Host proteins co-purifying with HA-tagged SARS-CoV ORF3b in human A549 lung cells

Human A549 lung adenocarcinoma cells were transduced with a lentivirus expressing the SARS-CoV accessory protein ORF3b fused to an HA tag. The bait and associated host proteins were captured with anti-HA beads and compared with pull-downs of unrelated HA-tagged control proteins or from non-transduced cells. ORF3b of SARS-CoV has been described as an antagonist of the interferon response.

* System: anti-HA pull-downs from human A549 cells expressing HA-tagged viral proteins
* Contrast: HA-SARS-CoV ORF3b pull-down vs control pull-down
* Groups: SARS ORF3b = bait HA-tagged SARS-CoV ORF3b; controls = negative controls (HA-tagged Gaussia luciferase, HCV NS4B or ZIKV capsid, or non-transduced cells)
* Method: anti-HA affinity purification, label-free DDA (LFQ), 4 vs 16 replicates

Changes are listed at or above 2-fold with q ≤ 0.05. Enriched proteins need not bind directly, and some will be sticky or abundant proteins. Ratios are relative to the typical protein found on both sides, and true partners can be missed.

Of 2256 proteins tested, 46 were enriched.

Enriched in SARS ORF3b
Symbol,Name,Factor,Replicates agreeing
RBPMS,RNA-binding protein with multiple splicing,13×,4/4
HSPA2,Heat shock-related 70 kDa protein 2,4.7×,4/4
BAG2,BAG family molecular chaperone regulator 2,4.6×,4/4
AHR,Aryl hydrocarbon receptor,4.3×,4/4
PSMC4,26S proteasome regulatory subunit 6B,4.2×,4/4
PSMC2,26S proteasome regulatory subunit 7,4.1×,4/4
UBR5,E3 ubiquitin-protein ligase UBR5,4×,4/4
PSMD12,26S proteasome non-ATPase regulatory subunit 12,4×,4/4
TUFM,"Elongation factor Tu, mitochondrial",4×,4/4
HNRNPM,Heterogeneous nuclear ribonucleoprotein M,3.9×,4/4
PSMC1,26S proteasome regulatory subunit 4,3.8×,4/4
PSMC5,26S proteasome regulatory subunit 8,3.8×,4/4
LMNA,Prelamin-A/C,3.7×,4/4
HSPA8,Heat shock cognate 71 kDa protein,3.7×,4/4
PSMD14,26S proteasome non-ATPase regulatory subunit 14,3.6×,4/4
ALDH1B1,"Aldehyde dehydrogenase X, mitochondrial",3.4×,4/4
PSMD3,26S proteasome non-ATPase regulatory subunit 3,3.2×,4/4
HSPH1,Heat shock protein 105 kDa,3.1×,4/4
PSMD11,26S proteasome non-ATPase regulatory subunit 11,2.8×,4/4
AKR1C1,Aldo-keto reductase family 1 member C1,2.8×,4/4
MACF1,"Microtubule-actin cross-linking factor 1, isoforms 1/2/3/4/5",2.8×,4/4
AKR1C3,Aldo-keto reductase family 1 member C3,2.8×,4/4
PSMC6,26S proteasome regulatory subunit 10B,2.8×,4/4
PSMD2,26S proteasome non-ATPase regulatory subunit 2,2.6×,4/4
HSPA1A/HSPA1B,Heat shock 70 kDa protein 1A,2.6×,4/4
AKR1C2,Aldo-keto reductase family 1 member C2,2.6×,4/4
PSMD7,26S proteasome non-ATPase regulatory subunit 7,2.4×,4/4
PSMD6,26S proteasome non-ATPase regulatory subunit 6,2.3×,4/4
ANXA1,Annexin A1,2.3×,4/4
UGDH,UDP-glucose 6-dehydrogenase,2.3×,4/4
ALDH1A1,Aldehyde dehydrogenase 1A1,2.2×,4/4
GAPDH,Glyceraldehyde-3-phosphate dehydrogenase,2.1×,4/4

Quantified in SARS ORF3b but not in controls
Gene,Protein name,Replicates detected
HINT1,Adenosine 5'-monophosphoramidase HINT1,4/4
SUCLG1,"Succinate--CoA ligase [ADP/GDP-forming] subunit alpha, mitochondrial",4/4
SAE1,SUMO-activating enzyme subunit 1,4/4
NOVA1,RNA-binding protein Nova-1,4/4
HERC1,Probable E3 ubiquitin-protein ligase HERC1,4/4
TRAP1,"Heat shock protein 75 kDa, mitochondrial",4/4
AMFR,E3 ubiquitin-protein ligase AMFR,4/4
PDHA1,"Pyruvate dehydrogenase E1 component subunit alpha, somatic form, mitochondrial",4/4
PASK,PAS domain-containing serine/threonine-protein kinase,4/4
CBR1,Carbonyl reductase [NADPH] 1,4/4
SUCLG2,"Succinate--CoA ligase [GDP-forming] subunit beta, mitochondrial",4/4
NPLOC4,Nuclear protein localization protein 4 homolog,4/4
NDUFA10,"NADH dehydrogenase [ubiquinone] 1 alpha subcomplex subunit 10, mitochondrial",4/4
PHB1,Prohibitin 1,4/4

Many subunits of the 26S proteasome regulatory particle are enriched together with HSP70 chaperones (HSPA8, HSPA1A, HSPA2), the HSP110 chaperone HSPH1 and the co-chaperone BAG2, a pattern typical of an overexpressed bait that is recognized as misfolded and routed to degradation. A similar pattern was also seen with an unrelated coronavirus accessory protein, so part of this set may reflect protein quality control rather than bait-specific function. Aldo-keto reductases such as AKR1C1-3 are very abundant in A549 cells, which carry constitutively active NRF2 signalling.